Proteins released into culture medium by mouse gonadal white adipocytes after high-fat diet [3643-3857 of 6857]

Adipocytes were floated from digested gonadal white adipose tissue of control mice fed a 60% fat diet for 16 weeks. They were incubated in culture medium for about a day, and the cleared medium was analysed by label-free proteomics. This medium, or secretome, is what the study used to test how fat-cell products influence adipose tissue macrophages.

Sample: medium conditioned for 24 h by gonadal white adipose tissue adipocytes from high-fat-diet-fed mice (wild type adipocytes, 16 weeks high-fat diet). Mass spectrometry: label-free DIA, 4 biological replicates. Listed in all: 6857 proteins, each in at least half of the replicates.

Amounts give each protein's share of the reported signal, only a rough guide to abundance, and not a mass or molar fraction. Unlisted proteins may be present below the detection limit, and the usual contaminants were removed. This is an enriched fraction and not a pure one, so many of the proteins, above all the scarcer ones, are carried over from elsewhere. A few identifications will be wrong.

3643. Gpam Glycerol-3-phosphate acyltransferase 1, mitochondrial [Q61586] [17 ppm]
3644. Smap Small acidic protein [Q9R0P4] [17 ppm]
3645. Vps50 Syndetin [Q8CI71] [17 ppm]
3646. Nos3 Nitric oxide synthase 3 [P70313] [17 ppm]
3647. Erlin1 Erlin-1 [Q91X78] [17 ppm]
3648. Tgfb1 Transforming growth factor beta-1 proprotein [P04202] [17 ppm]
3649. Vps4a Vacuolar protein sorting-associated protein 4A [Q8VEJ9] [17 ppm]
3650. Kctd10 BTB/POZ domain-containing adapter for CUL3-mediated RhoA degradation protein 3 [Q922M3] [17 ppm]
3651. Uprt Uracil phosphoribosyltransferase homolog [B1AVZ0] [17 ppm]
3652. Surf6 Surfeit locus protein 6 [P70279] [17 ppm]
3653. Txndc15 Thioredoxin domain-containing protein 15 [Q6P6J9] [17 ppm]
3654. Atg101 Autophagy-related protein 101 [Q9D8Z6] [17 ppm]
3655. Cln5 Bis(monoacylglycero)phosphate synthase CLN5 [Q3UMW8] [17 ppm]
3656. Nfkbib NF-kappa-B inhibitor beta [Q60778] [17 ppm]
3657. Ppp4r2 Serine/threonine-protein phosphatase 4 regulatory subunit 2 [Q0VGB7] [17 ppm]
3658. Agps Alkyldihydroxyacetonephosphate synthase, peroxisomal [Q8C0I1] [17 ppm]
3659. Ppfibp2 Liprin-beta-2 [O35711] [17 ppm]
3660. Myo5b Unconventional myosin-Vb [P21271] [17 ppm]
3661. Prpsap1 Phosphoribosyl pyrophosphate synthase-associated protein 1 [Q9D0M1] [17 ppm]
3662. Gpihbp1 Glycosylphosphatidylinositol-anchored high density lipoprotein-binding protein 1 [Q9D1N2] [17 ppm]
3663. Exoc5 Exocyst complex component 5 [Q3TPX4] [17 ppm]
3664. Extl2 Exostosin-like 2 [Q9ES89] [17 ppm]
3665. Isoc2b Isochorismatase domain-containing protein 2B [Q9DCC7] [17 ppm]
3666. Bmper BMP-binding endothelial regulator protein [Q8CJ69] [16 ppm]
3667. RtcA RNA 3'-terminal phosphate cyclase [Q9D7H3] [16 ppm]
3668. Serpinb2 Plasminogen activator inhibitor 2, macrophage [P12388] [16 ppm]
3669. Septin2 [E9Q3V6] [16 ppm, found in 3 of 4]
3670. Vps37c Vacuolar protein sorting-associated protein 37C [Q8R105] [16 ppm]
3671. Ano6 Anoctamin-6 [Q6P9J9] [16 ppm]
3672. Nsmce2 E3 SUMO-protein ligase NSE2 [Q91VT1] [16 ppm, found in 3 of 4]
3673. Trappc1 Trafficking protein particle complex subunit 1 [Q5NCF2] [16 ppm]
3674. Dennd4b DENN domain-containing protein 4B [Q3U1Y4] [16 ppm]
3675. Trafd1 TRAF-type zinc finger domain-containing protein 1 [Q3UDK1] [16 ppm]
3676. Lyplal1 Lysophospholipase-like protein 1 [Q3UFF7] [16 ppm]
3677. Epha10 Ephrin type-A receptor 10 [Q8BYG9] [16 ppm]
3678. Pfkfb4 6-phosphofructo-2-kinase/fructose-2,6-bisphosphatase 4 [Q6DTY7] [16 ppm]
3679. Upf3b UPF3 regulator of nonsense transcripts homolog B (yeast) [Q3ULL6] [16 ppm]
3680. Psme4 Proteasome activator complex subunit 4 [Q5SSW2] [16 ppm]
3681. Srsf11 Serine and arginine-rich splicing factor 11 [E9Q6E5] [16 ppm]
3682. Smarca2 SWI/SNF-related matrix-associated actin-dependent regulator of chromatin subfamily A member 2 [Q6DIC0] [16 ppm]
3683. Mamdc2 MAM domain-containing protein 2 [Q8CG85] [16 ppm]
3684. Sphk2 Sphingosine kinase 2 [Q9JIA7] [16 ppm]
3685. Ralgapa2 Ral GTPase-activating protein subunit alpha-2 [A3KGS3] [16 ppm]
3686. Ddx19a ATP-dependent RNA helicase DDX19A [Q61655] [16 ppm]
3687. Natd1 Protein NATD1 [Q9DBW3] [16 ppm]
3688. Eny2 Transcription and mRNA export factor ENY2 [Q9JIX0] [16 ppm]
3689. Calcoco1 Calcium-binding and coiled-coil domain-containing protein 1 [Q8CGU1] [16 ppm]
3690. Ccdc30 Coiled-coil domain-containing protein 30 [Q8BVF4] [16 ppm]
3691. Ddx23 Probable ATP-dependent RNA helicase DDX23 [D3Z0M9] [16 ppm]
3692. Plscr3 Phospholipid scramblase 3 [Q9JIZ9] [16 ppm]
3693. Cnp 2',3'-cyclic-nucleotide 3'-phosphodiesterase [P16330] [16 ppm]
3694. Ctbp2 C-terminal-binding protein 2 [P56546] [16 ppm]
3695. Nudt4 Diphosphoinositol polyphosphate phosphohydrolase 2 [Q8R2U6] [16 ppm]
3696. Gatm Glycine amidinotransferase, mitochondrial [Q9D964] [16 ppm]
3697. Gon4l GON-4-like protein [Q9DB00] [16 ppm, found in 3 of 4]
3698. Hopx Homeodomain-only protein [Q8R1H0] [16 ppm]
3699. Podxl Podocalyxin [Q9R0M4] [16 ppm]
3700. Nudcd3 NudC domain-containing protein 3 [Q8R1N4] [16 ppm]
3701. Pex16 Peroxisomal membrane protein PEX16 [Q91XC9] [16 ppm]
3702. Pwp1 Periodic tryptophan protein 1 homolog [Q99LL5] [16 ppm]
3703. Fmo2 Dimethylaniline monooxygenase [N-oxide-forming] 2 [Q8K2I3] [16 ppm]
3704. Eif2b4 Translation initiation factor eIF2B subunit delta [Q61749] [16 ppm]
3705. Golim4 Golgi integral membrane protein 4 [Q8BXA1] [16 ppm]
3706. Mtr Methionine synthase [A6H5Y3] [16 ppm]
3707. Hikeshi Protein Hikeshi [Q9DD02] [16 ppm]
3708. Diaph2 Protein diaphanous homolog 2 [O70566] [16 ppm]
3709. Eri3 ERI1 exoribonuclease 3 [Q8C460] [16 ppm]
3710. Elp4 Elongator complex protein 4 [Q9ER73] [16 ppm]
3711. Vip VIP peptides [P32648] [16 ppm, found in 3 of 4]
3712. Srp54 Signal recognition particle subunit SRP54 [P14576] [16 ppm]
3713. Pam Peptidyl-glycine alpha-amidating monooxygenase [P97467] [16 ppm]
3714. H2bc26 Histone H2B type 3-B [Q8CGP0] [16 ppm]
3715. Mtres1 Mitochondrial transcription rescue factor 1 [Q9CQF4] [16 ppm]
3716. Amy1 Alpha-amylase 1 [P00687] [16 ppm]
3717. Commd1 COMM domain-containing protein 1 [Q8K4M5] [16 ppm]
3718. Msrb3 Methionine-R-sulfoxide reductase B3, mitochondrial [Q8BU85] [16 ppm]
3719. Ttc19 Tetratricopeptide repeat protein 19, mitochondrial [Q8CC21] [16 ppm]
3720. Gtf2f2 General transcription factor IIF subunit 2 [Q8R0A0] [16 ppm]
3721. Eif2d Eukaryotic translation initiation factor 2D [Q61211] [16 ppm]
3722. Mospd1 Motile sperm domain-containing protein 1 [Q8VEL0] [16 ppm]
3723. Lyst Lysosomal-trafficking regulator [P97412] [16 ppm]
3724. Vmp1 Vacuole membrane protein 1 [Q99KU0] [16 ppm]
3725. Vcpip1 Deubiquitinating protein VCPIP1 [Q8CDG3] [16 ppm]
3726. Rhob Rho-related GTP-binding protein RhoB [P62746] [16 ppm]
3727. Opa3 Optic atrophy 3 protein homolog [Q505D7] [16 ppm]
3728. Clec7a C-type lectin domain family 7 member A [Q6QLQ4] [16 ppm]
3729. Agt Angiotensinogen [P11859] [16 ppm]
3730. Ikbkb Inhibitor of nuclear factor kappa-B kinase subunit beta [O88351] [16 ppm]
3731. Ptp4a2 Protein tyrosine phosphatase type IVA 2 [O70274] [16 ppm]
3732. Eef1akmt1 EEF1A lysine methyltransferase 1 [Q9CY45] [16 ppm]
3733. Ubl7 Ubiquitin-like protein 7 [Q91W67] [16 ppm]
3734. Fam241b Protein FAM241B [Q9D882] [16 ppm]
3735. Tsc22d1 TSC22 domain family protein 1 [P62500] [16 ppm]
3736. Exosc6 Exosome complex component MTR3 [Q8BTW3] [16 ppm]
3737. Spag7 Sperm-associated antigen 7 [Q7TNE3] [16 ppm]
3738. Stxbp1 Syntaxin-binding protein 1 [O08599] [16 ppm]
3739. Lsm7 U6 snRNA-associated Sm-like protein LSm7 [Q9CQQ8] [16 ppm]
3740. Dennd1a DENN domain-containing protein 1A [Q8K382] [16 ppm]
3741. Taok3 Serine/threonine-protein kinase TAO3 [Q8BYC6] [16 ppm]
3742. Aspa Aspartoacylase [Q8R3P0] [16 ppm]
3743. Drg2 Developmentally-regulated GTP-binding protein 2 [Q9QXB9] [16 ppm]
3744. Pomgnt2 Protein O-linked-mannose beta-1,4-N-acetylglucosaminyltransferase 2 [Q8BW41] [16 ppm]
3745. Nostrin Nostrin [Q6WKZ7] [16 ppm]
3746. Usp31 ubiquitinyl hydrolase 1 [E9Q6Y8] [16 ppm]
3747. Mical1 [F-actin]-monooxygenase MICAL1 [Q8VDP3] [16 ppm]
3748. Ptprj Receptor-type tyrosine-protein phosphatase eta [Q64455] [16 ppm]
3749. Med24 Mediator of RNA polymerase II transcription subunit 24 [Q99K74] [16 ppm]
3750. Jtb Protein JTB [O88824] [16 ppm]
3751. Irf3 Interferon regulatory factor 3 [P70671] [16 ppm]
3752. Dhrs11 Dehydrogenase/reductase SDR family member 11 [Q3U0B3] [16 ppm]
3753. Selenos Selenoprotein S [Q9BCZ4] [16 ppm]
3754. Col20a1 Collagen alpha-1(XX) chain [Q923P0] [16 ppm]
3755. Ociad1 OCIA domain-containing protein 1 [Q9CRD0] [16 ppm]
3756. Exoc6b Exocyst complex component 6B [A6H5Z3] [16 ppm]
3757. Wdr75 WD repeat-containing protein 75 [Q3U821] [16 ppm]
3758. Exoc3 Exocyst complex component 3 [Q6KAR6] [16 ppm]
3759. Cul4a Cullin-4A [Q3TCH7] [16 ppm]
3760. Igfbp4 Insulin-like growth factor-binding protein 4 [P47879] [16 ppm]
3761. Ikbip Inhibitor of nuclear factor kappa-B kinase-interacting protein [Q9DBZ1] [16 ppm]
3762. Mfsd5 Molybdate-anion transporter [Q921Y4] [16 ppm]
3763. Nbas Neuroblastoma amplified sequence [E9Q411] [16 ppm]
3764. Micu1 Calcium uptake protein 1, mitochondrial [Q8VCX5] [16 ppm]
3765. Casp7 Caspase-7 [P97864] [16 ppm]
3766. Gtf2f1 General transcription factor IIF subunit 1 [Q3THK3] [16 ppm]
3767. Slc1a3 Excitatory amino acid transporter 1 [P56564] [16 ppm]
3768. Rnf7 RING-box protein 2 [Q9WTZ1] [16 ppm]
3769. Aox2 Aldehyde oxidase 2 [Q5SGK3] [16 ppm]
3770. Ppm1h Protein phosphatase 1H [Q3UYC0] [16 ppm]
3771. Vps26c Vacuolar protein sorting-associated protein 26C [O35075] [16 ppm]
3772. Pf4 Platelet factor 4 [Q9Z126] [16 ppm]
3773. Psen1 Presenilin-1 [P49769] [16 ppm]
3774. RO60 RNA-binding protein Ro60 [O08848] [16 ppm]
3775. Sec63 Translocation protein SEC63 homolog [Q8VHE0] [16 ppm]
3776. Tnfaip8 Tumor necrosis factor alpha-induced protein 8 [Q921Z5] [16 ppm]
3777. Dnajc24 DnaJ homolog subfamily C member 24 [Q91ZF0] [16 ppm]
3778. Dmxl2 DmX-like protein 2 [Q8BPN8] [16 ppm]
3779. Ak1 Adenylate kinase isoenzyme 1 [Q9R0Y5] [16 ppm]
3780. Lsm1 U6 snRNA-associated Sm-like protein LSm1 [Q8VC85] [16 ppm]
3781. Usp47 Ubiquitin carboxyl-terminal hydrolase 47 [Q8BY87] [16 ppm]
3782. Ptgis Prostacyclin synthase [O35074] [16 ppm]
3783. Elp1 Elongator complex protein 1 [Q7TT37] [15 ppm]
3784. Cutc Copper homeostasis protein cutC homolog [Q9D8X1] [15 ppm]
3785. Echdc3 Enoyl-CoA hydratase domain-containing protein 3, mitochondrial [Q9D7J9] [15 ppm]
3786. Src Proto-oncogene tyrosine-protein kinase Src [P05480] [15 ppm]
3787. Ifitm2 Interferon-induced transmembrane protein 2 [Q99J93] [15 ppm]
3788. Pgpep1 Pyroglutamyl-peptidase 1 [Q9ESW8] [15 ppm]
3789. Rab9a Ras-related protein Rab-9A [Q9R0M6] [15 ppm]
3790. Srp72 Signal recognition particle subunit SRP72 [F8VQC1] [15 ppm]
3791. Parp14 Protein mono-ADP-ribosyltransferase PARP14 [Q2EMV9] [15 ppm]
3792. Wdr41 WD repeat-containing protein 41 [Q3UDP0] [15 ppm]
3793. Prrc2a Protein PRRC2A [Q7TSC1] [15 ppm]
3794. Nifk MKI67 FHA domain-interacting nucleolar phosphoprotein [Q91VE6] [15 ppm]
3795. Pcyt2 Ethanolamine-phosphate cytidylyltransferase [Q922E4] [15 ppm]
3796. Mtx2 Metaxin-2 [O88441] [15 ppm]
3797. Fam241a Uncharacterized protein FAM241A [Q9CZL2] [15 ppm]
3798. Abhd6 Monoacylglycerol lipase ABHD6 [Q8R2Y0] [15 ppm]
3799. Cetn2 Centrin-2 [Q9R1K9] [15 ppm]
3800. Fbxl12 F-box/LRR-repeat protein 12 [Q9EPX5] [15 ppm]
3801. Get1 Guided entry of tail-anchored proteins factor 1 [Q8K0D7] [15 ppm]
3802. Ift56 Intraflagellar transport protein 56 [Q8BS45] [15 ppm]
3803. Tap2 Antigen peptide transporter 2 [P36371] [15 ppm]
3804. Arhgef12 Rho guanine nucleotide exchange factor 12 [Q8R4H2] [15 ppm]
3805. Tax1bp1 Tax1-binding protein 1 homolog [Q3UKC1] [15 ppm]
3806. Atg16l1 Autophagy-related protein 16-1 [Q8C0J2] [15 ppm]
3807. Naa25 N-alpha-acetyltransferase 25, NatB auxiliary subunit [Q8BWZ3] [15 ppm]
3808. Dynlt1 Dynein light chain Tctex-type 1 [P51807] [15 ppm]
3809. Ptrh2 Peptidyl-tRNA hydrolase 2, mitochondrial [Q8R2Y8] [15 ppm]
3810. Mxra8 Matrix remodeling-associated protein 8 [Q9DBV4] [15 ppm]
3811. Ppp1r3d Protein phosphatase 1 regulatory subunit [A2AJW4] [15 ppm]
3812. Bloc1s2 Biogenesis of lysosome-related organelles complex 1 subunit 2 [Q9CWG9] [15 ppm]
3813. Rnf103 E3 ubiquitin-protein ligase RNF103 [Q9R1W3] [15 ppm]
3814. Zfp949 Zinc finger protein 949 [E9Q732] [15 ppm]
3815. Marcksl1 MARCKS-related protein [P28667] [15 ppm]
3816. Ublcp1 Ubiquitin-like domain-containing CTD phosphatase 1 [Q8BGR9] [15 ppm]
3817. Sorbs3 Vinexin [Q9R1Z8] [15 ppm]
3818. Mdn1 Midasin [A2ANY6] [15 ppm]
3819. Trappc11 Trafficking protein particle complex subunit 11 [B2RXC1] [15 ppm]
3820. Wdr59 GATOR2 complex protein WDR59 [Q8C0M0] [15 ppm]
3821. Man1a2 Mannosyl-oligosaccharide 1,2-alpha-mannosidase IB [P39098] [15 ppm]
3822. Dck Deoxycytidine kinase [P43346] [15 ppm]
3823. Kgd4 Alpha-ketoglutarate dehydrogenase component 4 [Q9CQX8] [15 ppm]
3824. Rnaset2a Ribonuclease T2-A [C0HKG5] [15 ppm]
3825. Dcun1d2 DCN1-like protein 2 [Q8BZJ7] [15 ppm]
3826. D17h6s53e Uncharacterized protein C6orf47 homolog [Q9Z1R4] [15 ppm]
3827. Oasl1 2'-5'-oligoadenylate synthase-like protein 1 [Q8VI94] [15 ppm]
3828. Agrn Agrin [M0QWP1] [15 ppm]
3829. Dtd1 D-aminoacyl-tRNA deacylase 1 [Q9DD18] [15 ppm]
3830. Fcgr1 High affinity immunoglobulin gamma Fc receptor I [P26151] [15 ppm]
3831. Ifngr1 Interferon gamma receptor 1 [P15261] [15 ppm]
3832. Bloc1s1 Biogenesis of lysosome-related organelles complex 1 subunit 1 [O55102] [15 ppm]
3833. Rala Ras-related protein Ral-A [P63321] [15 ppm]
3834. Ptpmt1 Phosphatidylglycerophosphatase and protein-tyrosine phosphatase 1 [Q66GT5] [15 ppm]
3835. 9330159F19Rik RIKEN cDNA 9330159F19 gene [A0A1L1SS16] [15 ppm, found in 3 of 4]
3836. Ssr3 Translocon-associated protein subunit gamma [Q9DCF9] [15 ppm]
3837. Ripk2 Receptor-interacting serine/threonine-protein kinase 2 [P58801] [15 ppm]
3838. Nlrx1 NLR family member X1 [Q3TL44] [15 ppm]
3839. Ccdc90b Coiled-coil domain-containing protein 90B, mitochondrial [Q8C3X2] [15 ppm]
3840. Ctnnbl1 Beta-catenin-like protein 1 [Q9CWL8] [15 ppm]
3841. Pgm2l1 Glucose 1,6-bisphosphate synthase [Q8CAA7] [15 ppm]
3842. Rnf31 E3 ubiquitin-protein ligase RNF31 [Q924T7] [15 ppm]
3843. Stx2 Syntaxin-2 [Q00262] [15 ppm]
3844. Tnrc6a Trinucleotide repeat-containing gene 6A protein [Q3UHK8] [15 ppm]
3845. Mbd2 Methyl-CpG-binding domain protein 2 [Q9Z2E1] [15 ppm]
3846. Scrib Protein scribble homolog [Q80U72] [15 ppm]
3847. Ube4a Ubiquitin conjugation factor E4 A [E9Q735] [15 ppm]
3848. Borcs5 BLOC-1-related complex subunit 5 [Q9D920] [15 ppm]
3849. Slc35f6 Solute carrier family 35 member F6 [Q8VE96] [15 ppm]
3850. Tdrp Testis development-related protein [Q8C5P7] [15 ppm]
3851. Fhod1 FH1/FH2 domain-containing protein 1 [Q6P9Q4] [15 ppm]
3852. Atp6ap2 Renin receptor [Q9CYN9] [15 ppm]
3853. Commd5 COMM domain-containing protein 5 [Q8R395] [15 ppm]
3854. Adam15 Disintegrin and metalloproteinase domain-containing protein 15 [O88839] [15 ppm]
3855. Pigk GPI-anchor transamidase [Q9CXY9] [15 ppm]
3856. Smad4 Mothers against decapentaplegic homolog 4 [P97471] [15 ppm]
3857. Pter N-acetyltaurine hydrolase [Q60866] [15 ppm]